Title: Low-molecular-weight plasma proteins of wild Scandinavian brown bears during winter hibernation versus summer activity

The same free-ranging subadult brown bears were sampled in their dens in February, during hibernation, and again in June, when they were active. Some bears were sampled across two consecutive years. Plasma proteins were denatured, filtered through a 50 kDa cut-off membrane to enrich smaller proteins, digested and measured by label-free LC-MS/MS. Hibernating bears do not eat, drink or move for months, yet they avoid the muscle, bone and metabolic damage that inactivity and obesity cause in humans.

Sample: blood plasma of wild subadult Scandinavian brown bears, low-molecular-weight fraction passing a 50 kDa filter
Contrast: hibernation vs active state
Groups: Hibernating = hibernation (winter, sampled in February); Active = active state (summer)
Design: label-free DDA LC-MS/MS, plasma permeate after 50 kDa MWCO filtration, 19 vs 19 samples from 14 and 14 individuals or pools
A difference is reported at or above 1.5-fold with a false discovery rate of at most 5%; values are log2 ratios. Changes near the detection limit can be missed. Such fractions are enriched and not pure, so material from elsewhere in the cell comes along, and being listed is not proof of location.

Of 152 proteins tested, 24 were higher and 18 lower in “Hibernating” than in “Active”.

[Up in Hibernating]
id	description	log2_ratio	same_direction_in	q
XP_026376673.1	sex hormone-binding globulin	+3.8	6/6	2e-05
XP_026350923.1	haptoglobin	+3.5	19/19	2e-05
XP_026336532.1	apolipoprotein R-like	+1.9	4/4	0.05
XP_026357785.1	lysozyme C, milk isozyme-like	+1.6	19/19	4e-07
XP_026337876.1	apolipoprotein C-I	+1.6	19/19	1e-06
XP_026370123.1	superoxide dismutase	+1.3	17/19	0.0004
XP_026346093.1	N-acetylmuramoyl-L-alanine amidase	+1.3	12/12	0.0001
XP_026365923.1	acyl-CoA-binding protein	+1.3	16/19	0.0005
XP_026372151.1	alpha-hemoglobin-stabilizing protein	+1.2	17/19	0.0003
XP_026370898.1	uncharacterized protein LOC113267145	+1.2	15/19	0.0004
XP_026356143.1	cathelicidin antimicrobial peptide	+1.2	6/6	0.009
XP_026337502.1	apolipoprotein C-II	+1.2	18/19	3e-05
XP_026338064.1	flavin reductase (NADPH)	+1.1	14/15	0.0004
XP_026344572.1	coagulation factor X	+1.0	19/19	5e-05
XP_026343202.1	serum amyloid P-component	+0.9	19/19	2e-05
XP_026351892.1	apolipoprotein D	+0.8	17/19	0.0002
XP_026361816.1	thioredoxin	+0.8	8/8	0.01
XP_026341218.1	hemoglobin subunit alpha	+0.7	15/19	0.004
XP_026346782.1	vitamin K-dependent protein S	+0.7	18/19	6e-05
XP_026353039.1	ceruloplasmin isoform X2	+0.7	14/19	0.04
XP_026346781.1	peroxiredoxin-2	+0.7	15/19	0.008
XP_026336632.1	complement factor D	+0.6	17/17	0.0004
XP_026358274.1	alpha-2-macroglobulin-like	+0.6	15/19	0.04
XP_026345438.1	hemoglobin subunit beta	+0.6	16/19	0.004

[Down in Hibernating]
id	protein_name	log2_ratio	same_direction_in	q
XP_026361735.1	apolipoprotein A-IV	-7.2	19/19	9e-13
XP_026352801.1	fetuin-B	-3.1	19/19	6e-09
XP_026366590.1	glutathione peroxidase 3	-1.7	19/19	3e-08
XP_026370314.1	extracellular superoxide dismutase	-1.6	19/19	4e-07
XP_026352791.1	histidine-rich glycoprotein	-1.6	19/19	2e-07
XP_026334246.1	xanthine dehydrogenase/oxidase	-1.3	14/15	0.0002
XP_026374536.1	Golgi membrane protein 1 isoform X2	-1.2	17/18	6e-05
XP_026362671.1	complement component C6	-1.0	18/19	0.0001
XP_026371999.1	zinc-alpha-2-glycoprotein isoform X3	-0.8	19/19	2e-05
XP_026356798.1	inter-alpha-trypsin inhibitor heavy chain H4 isoform X1	-0.8	19/19	0.0003
XP_026340083.1	xaa-Pro dipeptidase isoform X2	-0.8	16/16	8e-05
XP_026352841.1	serotransferrin-like	-0.7	19/19	2e-06
XP_026361802.1	serum paraoxonase/arylesterase 1 isoform X1	-0.7	18/19	0.0004
XP_026363094.1	platelet-activating factor acetylhydrolase isoform X1	-0.7	11/12	0.006
XP_026355696.1	lumican	-0.7	16/18	0.001
XP_026373635.1	pigment epithelium-derived factor	-0.7	15/19	0.007
XP_026347252.1	ficolin-1-like, partial	-0.6	16/16	0.0003
XP_026356422.1	tetranectin isoform X1	-0.6	17/19	0.0003

Apolipoprotein A-IV, which the intestine secretes during fat absorption, is far lower in winter, in line with the fasting state of hibernation, and sex hormone-binding globulin and haptoglobin are much higher. Several red cell proteins are also higher in winter, among them hemoglobin chains, alpha-hemoglobin-stabilizing protein, flavin reductase and peroxiredoxin-2. These may reflect the higher hematocrit of hibernating bears or some hemolysis during sampling. The 19 samples per state come from 14 bears, some sampled in two consecutive years.